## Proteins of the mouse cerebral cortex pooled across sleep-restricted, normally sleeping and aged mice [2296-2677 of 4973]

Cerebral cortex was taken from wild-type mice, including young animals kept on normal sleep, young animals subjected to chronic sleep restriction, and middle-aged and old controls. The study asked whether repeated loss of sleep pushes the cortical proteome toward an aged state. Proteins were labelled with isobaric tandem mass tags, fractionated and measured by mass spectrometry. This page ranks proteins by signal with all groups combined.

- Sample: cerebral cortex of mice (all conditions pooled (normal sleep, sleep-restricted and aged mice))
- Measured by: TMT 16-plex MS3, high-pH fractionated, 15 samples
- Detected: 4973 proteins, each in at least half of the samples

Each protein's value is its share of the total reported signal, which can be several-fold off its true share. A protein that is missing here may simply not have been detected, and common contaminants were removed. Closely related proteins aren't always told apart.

2296. Osbpl10: 100 ppm
2297. Arl6: 100 ppm
2298. Cbr4: 99 ppm
2299. Ssrp1: 99 ppm
2300. Olfm2: 99 ppm
2301. Vps8: 99 ppm
2302. Lyst: 99 ppm
2303. Fam114a2: 99 ppm
2304. Psme1: 99 ppm
2305. Txnrd2: 99 ppm
2306. Tmpo: 99 ppm
2307. Pin1: 99 ppm
2308. Dennd4b: 99 ppm
2309. Pip4p1: 99 ppm
2310. Wnk1: 99 ppm
2311. Erc1: 98 ppm
2312. Gmpr: 98 ppm
2313. Cst3: 98 ppm
2314. Enoph1: 98 ppm
2315. Hepacam: 98 ppm
2316. Rraga/Rragb: 98 ppm
2317. Rps6ka5: 98 ppm
2318. Egfr: 98 ppm
2319. Jup: 97 ppm
2320. Ddhd2: 97 ppm
2321. Tsnax: 97 ppm
2322. Gnpda2: 97 ppm
2323. Pmpcb: 97 ppm
2324. Raph1: 97 ppm
2325. Sqstm1: 97 ppm
2326. Hsd17b8: 97 ppm
2327. Hecw1: 97 ppm
2328. Rab3b: 97 ppm
2329. Atat1: 97 ppm
2330. Mast1: 97 ppm
2331. Map1lc3b: 97 ppm
2332. Vps13d: 97 ppm
2333. Scn1a: 97 ppm
2334. Rasa1: 96 ppm
2335. Ado: 96 ppm
2336. Fkbp5: 96 ppm
2337. Pgm2: 96 ppm
2338. Vac14: 96 ppm
2339. Nsun2: 96 ppm
2340. Dctn5: 96 ppm
2341. Yars2: 96 ppm
2342. Ppp2r5c: 96 ppm
2343. Sgtb: 96 ppm
2344. Lynx1: 96 ppm
2345. Sh3bgrl: 96 ppm
2346. Pick1: 95 ppm
2347. Sdr39u1: 95 ppm
2348. Gfra2: 95 ppm
2349. Heatr5b: 95 ppm
2350. Syt3: 95 ppm
2351. Washc2: 95 ppm
2352. Akap7: 95 ppm
2353. Aimp1: 95 ppm
2354. Nck2: 95 ppm
2355. Prxl2b: 95 ppm
2356. Stau2: 95 ppm
2357. Tmem132b: 94 ppm
2358. Fmnl1: 94 ppm
2359. Thumpd1: 94 ppm
2360. Mcts1/Mcts2: 94 ppm
2361. Hapln4: 94 ppm
2362. Hcn1: 94 ppm
2363. Fto: 94 ppm
2364. Gpr37l1: 94 ppm
2365. L2hgdh: 94 ppm
2366. Tsc1: 94 ppm
2367. Eloc: 94 ppm
2368. Ica1: 94 ppm
2369. Lxn: 94 ppm
2370. Prrt3: 94 ppm
2371. Nell2: 94 ppm
2372. Vps39: 94 ppm
2373. Adissp: 93 ppm
2374. Smyd5: 93 ppm
2375. Itsn2: 93 ppm
2376. Eif3m: 93 ppm
2377. Lars2: 93 ppm
2378. Aacs: 93 ppm
2379. Mtpn: 93 ppm
2380. Bzw2: 93 ppm
2381. Fcsk: 93 ppm
2382. Inpp5a: 93 ppm
2383. Isoc1: 93 ppm
2384. Syt2: 93 ppm
2385. Oxsm: 92 ppm
2386. Kcnj3: 92 ppm
2387. Cope: 92 ppm
2388. Slc25a27: 92 ppm
2389. Adgrb2: 92 ppm
2390. Ankrd28: 92 ppm
2391. Smu1: 92 ppm
2392. Ube2i: 92 ppm
2393. Spon1: 92 ppm
2394. Astn2: 92 ppm
2395. Rps8: 92 ppm
2396. Rps23: 92 ppm
2397. Fkbp15: 92 ppm
2398. Ppp1r12b: 92 ppm
2399. Cdh13: 92 ppm
2400. Psme3: 92 ppm
2401. Gabra3: 92 ppm
2402. Lcp1: 92 ppm
2403. Lin7a: 92 ppm
2404. Ddc: 91 ppm
2405. Mtnd1: 91 ppm
2406. Tdrkh: 91 ppm
2407. Nit1: 91 ppm
2408. Gng5: 91 ppm
2409. Mif: 91 ppm
2410. Bbs7: 91 ppm
2411. Osbpl6: 91 ppm
2412. Clpb: 91 ppm
2413. Cd47: 91 ppm
2414. Tubgcp2: 91 ppm
2415. Eml4: 91 ppm
2416. Daam1: 91 ppm
2417. Alad: 91 ppm
2418. Emc2: 91 ppm
2419. Dock7: 91 ppm
2420. Pdcd6: 90 ppm
2421. Fam169a: 90 ppm
2422. G3bp1: 90 ppm
2423. Gstm7: 90 ppm
2424. Ccdc51: 90 ppm
2425. Tmx1: 90 ppm
2426. Idi1: 90 ppm
2427. Akap10: 90 ppm
2428. Tsfm: 90 ppm
2429. Daam2: 90 ppm
2430. Serpinb1a: 89 ppm
2431. Ythdf1: 89 ppm
2432. Rpl34: 89 ppm
2433. Fam120c: 89 ppm
2434. Urod: 89 ppm
2435. Ccsap: 89 ppm
2436. Rpl27: 89 ppm
2437. Lrrc40: 89 ppm
2438. Dtd1: 89 ppm
2439. Naa25: 89 ppm
2440. Cmbl: 89 ppm
2441. Anxa11: 89 ppm
2442. Ptgds: 89 ppm
2443. Rpl7: 89 ppm
2444. Adgrb3: 89 ppm
2445. Mat2b: 89 ppm
2446. Emd: 89 ppm
2447. Usp39: 89 ppm
2448. Fbxo22: 89 ppm
2449. Pnma8b: 89 ppm
2450. Abhd10: 89 ppm
2451. Dmwd: 88 ppm
2452. Arhgef11: 88 ppm
2453. Iba57: 88 ppm
2454. Brinp2: 88 ppm
2455. Tmx2: 88 ppm
2456. Kifap3: 88 ppm
2457. Agpat4: 88 ppm
2458. Mcat: 88 ppm
2459. Mtnd5: 88 ppm
2460. Dzank1: 88 ppm
2461. Gsta4: 88 ppm
2462. Mapk9: 88 ppm
2463. Itgam: 88 ppm
2464. Ptprj: 88 ppm
2465. Lclat1: 88 ppm
2466. Q8C3W1 Uncharacterized protein C1orf198 homolog: 88 ppm
2467. Puf60: 88 ppm
2468. Slc12a9: 88 ppm
2469. Syt17: 88 ppm
2470. Fkbp1a: 87 ppm
2471. Maged1: 87 ppm
2472. Hdgfl3: 87 ppm
2473. Slc9a1: 87 ppm
2474. Ero1a: 87 ppm
2475. Armc8: 87 ppm
2476. Cacnb3: 87 ppm
2477. Ppp2cb: 87 ppm
2478. Rheb: 87 ppm
2479. Plcxd3: 87 ppm
2480. Vbp1: 87 ppm
2481. Cul4a: 87 ppm
2482. Micos13: 87 ppm
2483. Uchl5: 87 ppm
2484. Ube2j1: 87 ppm
2485. Akr1b10: 86 ppm
2486. Kif1b: 86 ppm
2487. Scyl1: 86 ppm
2488. Cryl1: 86 ppm
2489. Fdxr: 86 ppm
2490. Pmm2: 86 ppm
2491. Tanc1: 86 ppm
2492. Brk1: 86 ppm
2493. Nav1: 86 ppm
2494. Cisd2: 86 ppm
2495. Pld3: 86 ppm
2496. Fkbp3: 86 ppm
2497. Gatd1: 86 ppm
2498. Mtmr12: 86 ppm
2499. Rpl24: 86 ppm
2500. Wipi2: 86 ppm
2501. Tsc22d2: 86 ppm
2502. Calu: 86 ppm
2503. Slc30a9: 86 ppm
2504. Hnmt: 86 ppm
2505. Nans: 86 ppm
2506. Crtac1: 86 ppm
2507. Lgi2: 86 ppm
2508. Ppp2r2c: 85 ppm
2509. Fn3krp: 85 ppm
2510. Aplp2: 85 ppm
2511. Map2k2: 85 ppm
2512. Mlec: 85 ppm
2513. Cpne2: 85 ppm
2514. Ndufa3: 85 ppm
2515. Sh3bgrl2: 85 ppm
2516. Zc3h15: 85 ppm
2517. Ech1: 85 ppm
2518. Tpp1: 85 ppm
2519. Ctsb: 85 ppm
2520. Cstb: 85 ppm
2521. Trappc4: 85 ppm
2522. Fkbp2: 85 ppm
2523. Pgam5: 85 ppm
2524. Mrtfb: 85 ppm
2525. Mia3: 85 ppm
2526. Serpinb9: 84 ppm
2527. H2bc26/H2bu2/H2bc21: 84 ppm
2528. Rab11fip2: 84 ppm
2529. Lmtk2: 84 ppm
2530. Gde1: 84 ppm
2531. Mtfp1: 84 ppm
2532. Kidins220: 84 ppm
2533. Cntnap4: 84 ppm
2534. Hnrnph2: 84 ppm
2535. Ppil1: 84 ppm
2536. Rab4a: 84 ppm
2537. Arl6ip5: 84 ppm
2538. Cav1: 84 ppm
2539. Arfip2: 84 ppm
2540. Htra1: 84 ppm
2541. Rragc: 84 ppm
2542. Ctsz: 84 ppm
2543. Ncs1: 84 ppm
2544. Cpsf7: 84 ppm
2545. Pdcd10: 83 ppm
2546. Padi2: 83 ppm
2547. Hsbp1: 83 ppm
2548. Prpsap1: 83 ppm
2549. Dnajb5: 83 ppm
2550. Ca4: 83 ppm
2551. Ankrd17: 83 ppm
2552. Emc8: 83 ppm
2553. Tbc1d22b: 83 ppm
2554. Rpl10/Rpl10l: 83 ppm
2555. Wipf3: 83 ppm
2556. Csnk1a1: 83 ppm
2557. Coa3: 83 ppm
2558. Apba2: 83 ppm
2559. C1ql3/C1ql2: 83 ppm
2560. Crebbp/Ep300: 83 ppm
2561. Usp32: 83 ppm
2562. Clmn: 83 ppm
2563. Mapre1: 83 ppm
2564. Tmem9b: 83 ppm
2565. Necab1: 83 ppm
2566. Speg: 82 ppm
2567. Snap29: 82 ppm
2568. Nsmf: 82 ppm
2569. Xpnpep3: 82 ppm
2570. Nucks1: 82 ppm
2571. Gjc3: 82 ppm
2572. Srp14: 82 ppm
2573. Ralyl: 82 ppm
2574. Luzp1: 82 ppm
2575. Ndufa11: 82 ppm
2576. Spg7: 82 ppm
2577. Abcf3: 82 ppm
2578. Ppp2r5b: 82 ppm
2579. Ccdc47: 82 ppm
2580. Tpd52l2: 82 ppm
2581. Slc7a11: 82 ppm
2582. Hapln2: 82 ppm
2583. Tbck: 82 ppm
2584. Rps6ka3: 82 ppm
2585. Zmat2: 82 ppm
2586. Marchf5: 82 ppm
2587. Crip2: 82 ppm
2588. Apoa2: 82 ppm
2589. Bcap31: 82 ppm
2590. Abcg2: 82 ppm
2591. Ahi1: 81 ppm
2592. Trip12: 81 ppm
2593. Kcnj10: 81 ppm
2594. Rmdn1: 81 ppm
2595. Taco1: 81 ppm
2596. Rsu1: 81 ppm
2597. Scaf8: 81 ppm
2598. Mrpl21: 81 ppm
2599. Nqo2: 81 ppm
2600. Mrps22: 81 ppm
2601. Sepsecs: 81 ppm
2602. Dhrs7: 81 ppm
2603. Calcoco1: 81 ppm
2604. Rin1: 81 ppm
2605. Galk1: 81 ppm
2606. Nup205: 81 ppm
2607. Anxa3: 81 ppm
2608. Smap2: 81 ppm
2609. Entpd2: 81 ppm
2610. Adcy1: 81 ppm
2611. Rbm39: 81 ppm
2612. Wdr91: 81 ppm
2613. Herc1: 81 ppm
2614. Sec61a1: 81 ppm
2615. Ephb2: 80 ppm
2616. Dnah14: 80 ppm
2617. Sema4a: 80 ppm
2618. Lman2: 80 ppm
2619. Araf: 80 ppm
2620. Rpl18a: 80 ppm
2621. Ppm1b: 80 ppm
2622. Hadh: 80 ppm
2623. Ncstn: 80 ppm
2624. Pef1: 80 ppm
2625. Vti1b: 80 ppm
2626. Edc3: 80 ppm
2627. Atrx: 79 ppm
2628. Ube2q1: 79 ppm
2629. Slc39a12: 79 ppm
2630. Mpdz: 79 ppm
2631. Snrpd3: 79 ppm
2632. Nme3: 79 ppm
2633. Adcyap1r1: 79 ppm
2634. Gabrb1: 79 ppm
2635. Itm2c: 79 ppm
2636. Trappc14: 79 ppm
2637. Wdr54: 79 ppm
2638. Ephb3: 79 ppm
2639. Pigs: 79 ppm
2640. Als2: 79 ppm
2641. Mycbp2: 79 ppm
2642. Gmds: 79 ppm
2643. Ampd3: 79 ppm
2644. Aplp1: 79 ppm
2645. Tmem65: 79 ppm
2646. Trappc12: 79 ppm
2647. Gng3: 79 ppm
2648. Dis3l2: 79 ppm
2649. Rap1b: 79 ppm
2650. Ehbp1: 78 ppm
2651. Ddah2: 78 ppm
2652. Acyp1: 78 ppm
2653. Ccz1: 78 ppm
2654. Pex5: 78 ppm
2655. Fmn2: 78 ppm
2656. Jph3: 78 ppm
2657. Gorasp2: 78 ppm
2658. Dhx29: 77 ppm
2659. Pitpnm3: 77 ppm
2660. Vgf: 77 ppm
2661. Acsf3: 77 ppm
2662. Tpt1: 77 ppm
2663. Supt16h: 77 ppm
2664. Sult4a1: 77 ppm
2665. Arhgef9: 77 ppm
2666. Tcea1: 77 ppm
2667. Apba1: 77 ppm
2668. Apeh: 77 ppm
2669. Mydgf: 77 ppm
2670. Snrk: 77 ppm
2671. Tamm41: 77 ppm
2672. Vti1a: 77 ppm
2673. Mpst: 77 ppm
2674. Hccs: 77 ppm
2675. Edc4: 77 ppm
2676. Cd9: 77 ppm
2677. Akap1: 76 ppm